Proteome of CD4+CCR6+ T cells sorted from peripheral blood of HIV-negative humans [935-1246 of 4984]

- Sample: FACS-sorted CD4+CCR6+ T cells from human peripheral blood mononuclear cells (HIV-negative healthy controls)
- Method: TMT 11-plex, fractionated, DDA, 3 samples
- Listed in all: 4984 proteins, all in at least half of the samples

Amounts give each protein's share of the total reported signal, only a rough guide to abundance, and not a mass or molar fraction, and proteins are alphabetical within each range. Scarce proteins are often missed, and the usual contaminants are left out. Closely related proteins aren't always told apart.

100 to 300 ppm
Symbol	Protein
ABRACL	Costars family protein ABRACL
ACADS	Short-chain specific acyl-CoA dehydrogenase, mitochondrial
ACADSB	Short/branched chain specific acyl-CoA dehydrogenase, mitochondrial
ACO1	Cytoplasmic aconitate hydratase
ACOT9	Acyl-coenzyme A thioesterase 9, mitochondrial
ACTL6A	Actin-like protein 6A
ADA	Adenosine deaminase
AFG3L2	Mitochondrial inner membrane m-AAA protease component AFG3L2
AKAP13	A-kinase anchor protein 13
AKR7A2	Aflatoxin B1 aldehyde reductase member 2
ANKFY1	Rabankyrin-5
AP1G1	AP-1 complex subunit gamma-1
AP2M1	AP-2 complex subunit mu
AP3B1	AP-3 complex subunit beta-1
APOC3	Apolipoprotein C-III
ARF4	ADP-ribosylation factor 4
ARHGEF18	Rho guanine nucleotide exchange factor 18
ARID1A	AT-rich interactive domain-containing protein 1A
ARMT1	Damage-control phosphatase ARMT1
ATL3	Atlastin-3
ATP2A2	Sarcoplasmic/endoplasmic reticulum calcium ATPase 2
ATP5MG	ATP synthase F(0) complex subunit g, mitochondrial
ATP5MK	ATP synthase F(0) complex subunit k, mitochondrial
ATP6V1B2	V-type proton ATPase subunit B, brain isoform
BCAT2	Branched-chain-amino-acid aminotransferase, mitochondrial
BLMH	Bleomycin hydrolase
BOLA2	BolA-like protein 2
BTF3	Transcription factor BTF3
BUB3	Mitotic checkpoint protein BUB3
BUD31	Protein BUD31 homolog
C1QBP	Complement component 1 Q subcomponent-binding protein, mitochondrial
CAB39	Calcium-binding protein 39
CBFB	Core-binding factor subunit beta
CBX1	Chromobox protein homolog 1
CD5	T-cell surface glycoprotein CD5
CDV3	Protein CDV3 homolog
CGGBP1	CGG triplet repeat-binding protein 1
CHCHD3	MICOS complex subunit MIC19
CHERP	Calcium homeostasis endoplasmic reticulum protein
CHMP4B	Charged multivesicular body protein 4b
CHORDC1	Cysteine and histidine-rich domain-containing protein 1
CLINT1	Clathrin interactor 1
CLIP1	CAP-Gly domain-containing linker protein 1
CLTA	Clathrin light chain A
CNOT1	CCR4-NOT transcription complex subunit 1
COPE	Coatomer subunit epsilon
COPS2	COP9 signalosome complex subunit 2
COPS5	COP9 signalosome complex subunit 5
CORO1C	Coronin-1C
COX7A2	Cytochrome c oxidase subunit 7A2, mitochondrial
COX7C	Cytochrome c oxidase subunit 7C, mitochondrial
CPSF1	Cleavage and polyadenylation specificity factor subunit 1
CPT1A	Carnitine O-palmitoyltransferase 1, liver isoform
CRLF3	Cytokine receptor-like factor 3
CSDE1	Cold shock domain-containing protein E1
CSNK2A1	Casein kinase II subunit alpha
CTBP1	C-terminal-binding protein 1
CTCF	Transcriptional repressor CTCF
CTNNBL1	Beta-catenin-like protein 1
CTSC	Dipeptidyl peptidase 1
CTSS	Cathepsin S
CUL2	Cullin-2
CYB5R1	NADH-cytochrome b5 reductase 1
CYB5R3	NADH-cytochrome b5 reductase 3
CYC1	Cytochrome c1, heme protein, mitochondrial
CYFIP2	Cytoplasmic FMR1-interacting protein 2
CYRIB	CYFIP-related Rac1 interactor B
DARS2	Aspartate--tRNA ligase, mitochondrial
DAZAP1	DAZ-associated protein 1
DCXR	L-xylulose reductase
DDX39A	ATP-dependent RNA helicase DDX39A
DDX39B	Spliceosome RNA helicase DDX39B
DDX60	Probable ATP-dependent RNA helicase DDX60
DHRS7	Dehydrogenase/reductase SDR family member 7
DNAJC13	DnaJ homolog subfamily C member 13
DNM1L	Dynamin-1-like protein
DNMT1	DNA (cytosine-5)-methyltransferase 1
DNPEP	Aspartyl aminopeptidase
DPP7	Dipeptidyl peptidase 2
DRG1	Developmentally-regulated GTP-binding protein 1
DSP	Desmoplakin
DTX3L	E3 ubiquitin-protein ligase DTX3L
DYNLL2	Dynein light chain 2, cytoplasmic
ECI1	Enoyl-CoA delta isomerase 1, mitochondrial
EDC4	Enhancer of mRNA-decapping protein 4
EDF1	Endothelial differentiation-related factor 1
EFHD2	EF-hand domain-containing protein D2
EIF2S2	Eukaryotic translation initiation factor 2 subunit 2
EIF3F	Eukaryotic translation initiation factor 3 subunit F
EIF3H	Eukaryotic translation initiation factor 3 subunit H
EIF3I	Eukaryotic translation initiation factor 3 subunit I
EIF3M	Eukaryotic translation initiation factor 3 subunit M
EIF4G2	Eukaryotic translation initiation factor 4 gamma 2
EIF5	Eukaryotic translation initiation factor 5
EIF5B	Eukaryotic translation initiation factor 5B
ELOB	Elongin-B
ELOC	Elongin-C
ENSA	Alpha-endosulfine
EPHX2	Bifunctional epoxide hydrolase 2
ETHE1	Persulfide dioxygenase ETHE1, mitochondrial
F13A1	Coagulation factor XIII A chain
FASN	Fatty acid synthase
FEN1	Flap endonuclease 1
FGB	Fibrinogen beta chain
FHL1	Four and a half LIM domains protein 1
FLOT1	Flotillin-1
FLOT2	Flotillin-2
GAR1	H/ACA ribonucleoprotein complex subunit 1
GCLC	Glutamate--cysteine ligase catalytic subunit
GFPT1	Glutamine--fructose-6-phosphate aminotransferase [isomerizing] 1
GIMAP8	GTPase IMAP family member 8
GLIPR2	Golgi-associated plant pathogenesis-related protein 1
GLRX	Glutaredoxin-1
GLRX3	Glutaredoxin-3
GMFB	Glia maturation factor beta
GNA13	Guanine nucleotide-binding protein subunit alpha-13
GNB1	Guanine nucleotide-binding protein G(I)/G(S)/G(T) subunit beta-1
GNB2	Guanine nucleotide-binding protein G(I)/G(S)/G(T) subunit beta-2
GNL1	Guanine nucleotide-binding protein-like 1
GNL3	Guanine nucleotide-binding protein-like 3
GNPDA1	Glucosamine-6-phosphate deaminase 1
GOT1	Aspartate aminotransferase, cytoplasmic
GPD2	Glycerol-3-phosphate dehydrogenase, mitochondrial
GPX1	Glutathione peroxidase 1
GZMH	Granzyme H
H1-4	Histone H1.4
H3Y2	Histone H3.X
HADH	Hydroxyacyl-coenzyme A dehydrogenase, mitochondrial
HDAC1	Histone deacetylase 1
HEBP2	Heme-binding protein 2
HIBCH	3-hydroxyisobutyryl-CoA hydrolase, mitochondrial
HLA-A	HLA class I histocompatibility antigen, A alpha chain
HSD17B4	Peroxisomal multifunctional enzyme type 2
HSDL2	Hydroxysteroid dehydrogenase-like protein 2
ICAM3	Intercellular adhesion molecule 3
IDH3B	Isocitrate dehydrogenase [NAD] subunit beta, mitochondrial
IDH3G	Isocitrate dehydrogenase [NAD] subunit gamma, mitochondrial
IGHG1	Immunoglobulin heavy constant gamma 1
IK	Protein Red
ITGA6	Integrin alpha-6
KIF2A	Kinesin-like protein KIF2A
KIF5B	Kinesin-1 heavy chain
LHPP	Phospholysine phosphohistidine inorganic pyrophosphate phosphatase
LIMS1	LIM and senescent cell antigen-like-containing domain protein 1
LNPEP	Leucyl-cystinyl aminopeptidase
LRBA	Lipopolysaccharide-responsive and beige-like anchor protein
LRP1	Prolow-density lipoprotein receptor-related protein 1
LRRC47	Leucine-rich repeat-containing protein 47
LSM6	U6 snRNA-associated Sm-like protein LSm6
LUC7L2	Putative RNA-binding protein Luc7-like 2
LYPLA2	Acyl-protein thioesterase 2
MANF	Mesencephalic astrocyte-derived neurotrophic factor
MAP2K3	Dual specificity mitogen-activated protein kinase kinase 3
MAPK1	Mitogen-activated protein kinase 1
MAPK14	Mitogen-activated protein kinase 14
METAP2	Methionine aminopeptidase 2
MOGS	Mannosyl-oligosaccharide glucosidase
MPI	Mannose-6-phosphate isomerase
MRPL11	Large ribosomal subunit protein uL11m
MT-CO2	Cytochrome c oxidase subunit 2
MTCH2	Mitochondrial carrier homolog 2
MTDH	Protein LYRIC
MTREX	Exosome RNA helicase MTR4
MX2	Interferon-induced GTP-binding protein Mx2
MYCBP2	E3 ubiquitin-protein ligase MYCBP2
MYDGF	Myeloid-derived growth factor
NAMPT	Nicotinamide phosphoribosyltransferase
NAXE	NAD(P)H-hydrate epimerase
NDRG1	Protein NDRG1
NDUFA6	NADH dehydrogenase [ubiquinone] 1 alpha subcomplex subunit 6
NDUFA7	NADH dehydrogenase [ubiquinone] 1 alpha subcomplex subunit 7
NDUFA8	NADH dehydrogenase [ubiquinone] 1 alpha subcomplex subunit 8
NDUFB9	NADH dehydrogenase [ubiquinone] 1 beta subcomplex subunit 9
NDUFS3	NADH dehydrogenase [ubiquinone] iron-sulfur protein 3, mitochondrial
NDUFV2	NADH dehydrogenase [ubiquinone] flavoprotein 2, mitochondrial
NIPSNAP1	Protein NipSnap homolog 1
NSFL1C	NSFL1 cofactor p47
NUCB1	Nucleobindin-1
NUDC	Nuclear migration protein nudC
NUDT5	ADP-sugar pyrophosphatase
NUP155	Nuclear pore complex protein Nup155
NUP214	Nuclear pore complex protein Nup214
NUP50	Nuclear pore complex protein Nup50
NUTF2	Nuclear transport factor 2
OLA1	Obg-like ATPase 1
OSBPL8	Oxysterol-binding protein-related protein 8
PABPN1	Polyadenylate-binding protein 2
PACSIN2	Protein kinase C and casein kinase substrate in neurons protein 2
PBDC1	Protein PBDC1
PBRM1	Protein polybromo-1
PCNP	PEST proteolytic signal-containing nuclear protein
PDCD10	Programmed cell death protein 10
PEPD	Xaa-Pro dipeptidase
PIN1	Peptidyl-prolyl cis-trans isomerase NIMA-interacting 1
PIP4K2A	Phosphatidylinositol 5-phosphate 4-kinase type-2 alpha
PITRM1	Presequence protease, mitochondrial
PLIN3	Perilipin-3
PLPBP	Pyridoxal phosphate homeostasis protein
PPID	Peptidyl-prolyl cis-trans isomerase D
PPIH	Peptidyl-prolyl cis-trans isomerase H
PPIL3	Peptidyl-prolyl cis-trans isomerase-like 3
PPP1R18	Phostensin
PPP1R2	Protein phosphatase inhibitor 2
PPP6R1	Serine/threonine-protein phosphatase 6 regulatory subunit 1
PRKAR1A	cAMP-dependent protein kinase type I-alpha regulatory subunit
PRKCA	Protein kinase C alpha type
PRP4K	Serine/threonine-protein kinase PRP4 homolog
PRPF3	U4/U6 small nuclear ribonucleoprotein Prp3
PRPF31	U4/U6 small nuclear ribonucleoprotein Prp31
PRPF4	U4/U6 small nuclear ribonucleoprotein Prp4
PRPF40A	Pre-mRNA-processing factor 40 homolog A
PRPSAP2	Phosphoribosyl pyrophosphate synthase-associated protein 2
PSMB3	Proteasome subunit beta type-3
PSMB4	Proteasome subunit beta type-4
PSMB9	Proteasome subunit beta type-9
PSMD10	26S proteasome non-ATPase regulatory subunit 10
PSMD12	26S proteasome non-ATPase regulatory subunit 12
PSMD8	26S proteasome non-ATPase regulatory subunit 8
PTPN1	Tyrosine-protein phosphatase non-receptor type 1
PTPN11	Tyrosine-protein phosphatase non-receptor type 11
PXN	Paxillin
QARS1	Glutamine--tRNA ligase
RAB1B	Ras-related protein Rab-1B
RAB27A	Ras-related protein Rab-27A
RAB3GAP2	Rab3 GTPase-activating protein non-catalytic subunit
RAC1	Ras-related C3 botulinum toxin substrate 1
RAD21	Double-strand-break repair protein rad21 homolog
RANBP1	Ran-specific GTPase-activating protein
RANBP3	Ran-binding protein 3
RASA3	Ras GTPase-activating protein 3
RASGRP2	RAS guanyl-releasing protein 2
RASSF2	Ras association domain-containing protein 2
RBM12	RNA-binding protein 12
RBM17	Splicing factor 45
RBM22	Pre-mRNA-splicing factor RBM22
RBP4	Retinol-binding protein 4
RCSD1	CapZ-interacting protein
RNMT	mRNA cap guanine-N(7) methyltransferase
ROCK1	Rho-associated protein kinase 1
RPA3	Replication protein A 14 kDa subunit
RPL34	Large ribosomal subunit protein eL34
RPL37A	Large ribosomal subunit protein eL43
RPLP1	Large ribosomal subunit protein P1
RPRD1B	Regulation of nuclear pre-mRNA domain-containing protein 1B
RPS15	Small ribosomal subunit protein uS19
RPS21	Small ribosomal subunit protein eS21
RPS5	Small ribosomal subunit protein uS7
RSU1	Ras suppressor protein 1
SAMM50	Sorting and assembly machinery component 50 homolog
SCFD1	Sec1 family domain-containing protein 1
SEC13	Protein SEC13 homolog
SEC22B	Vesicle-trafficking protein SEC22b
SEC23A	Protein transport protein Sec23A
SELENOH	Selenoprotein H
SF1	Splicing factor 1
SFXN1	Sideroflexin-1
SGSH	N-sulphoglucosamine sulphohydrolase
SHMT2	Serine hydroxymethyltransferase, mitochondrial
SKAP1	Src kinase-associated phosphoprotein 1
SMARCC2	SWI/SNF complex subunit SMARCC2
SMU1	WD40 repeat-containing protein SMU1
SNRNP40	U5 small nuclear ribonucleoprotein 40 kDa protein
SNW1	SNW domain-containing protein 1
SRPRA	Signal recognition particle receptor subunit alpha
SRSF5	Serine/arginine-rich splicing factor 5
SRSF9	Serine/arginine-rich splicing factor 9
STAT6	Signal transducer and activator of transcription 6
STIM1	Stromal interaction molecule 1
STK38	Serine/threonine-protein kinase 38
STMN1	Stathmin
STOM	Stomatin
STRN	Striatin
STXBP2	Syntaxin-binding protein 2
SUPT6H	Transcription elongation factor SPT6
TAF15	TATA-binding protein-associated factor 2N
TAP2	Antigen peptide transporter 2
TAPBP	Tapasin
TARS1	Threonine--tRNA ligase 1, cytoplasmic
THOC2	THO complex subunit 2
TIAL1	Nucleolysin TIAR
TIMM9	Mitochondrial import inner membrane translocase subunit Tim9
TKFC	Triokinase/FMN cyclase
TMED10	Transmembrane emp24 domain-containing protein 10
TMED9	Transmembrane emp24 domain-containing protein 9
TNPO1	Transportin-1
TOMM70	Mitochondrial import receptor subunit TOM70
TRAP1	Heat shock protein 75 kDa, mitochondrial
TRNT1	CCA tRNA nucleotidyltransferase 1, mitochondrial
TTLL12	Tubulin--tyrosine ligase-like protein 12
TUBB4B	Tubulin beta-4B chain
TXNDC5	Thioredoxin domain-containing protein 5
TXNL1	Thioredoxin-like protein 1
TXNRD1	Thioredoxin reductase 1, cytoplasmic
UBA3	NEDD8-activating enzyme E1 catalytic subunit
UBAP2L	Ubiquitin-associated protein 2-like
UBLCP1	Ubiquitin-like domain-containing CTD phosphatase 1
UFD1	Ubiquitin recognition factor in ER-associated degradation protein 1
UNC13D	Protein unc-13 homolog D
UPP1	Uridine phosphorylase 1
USP24	Ubiquitin carboxyl-terminal hydrolase 24
USP39	Ubiquitin carboxyl-terminal hydrolase 39
VAPA	Vesicle-associated membrane protein-associated protein A
VBP1	Prefoldin subunit 3
VPS4B	Vacuolar protein sorting-associated protein 4B
WBP11	WW domain-binding protein 11
WDR37	WD repeat-containing protein 37
WDR5	WD repeat-containing protein 5
WIPF1	WAS/WASL-interacting protein family member 1
XPNPEP1	Xaa-Pro aminopeptidase 1
YBX1	Y-box-binding protein 1
ZC3H15	Zinc finger CCCH domain-containing protein 15
ZNF512	Zinc finger protein 512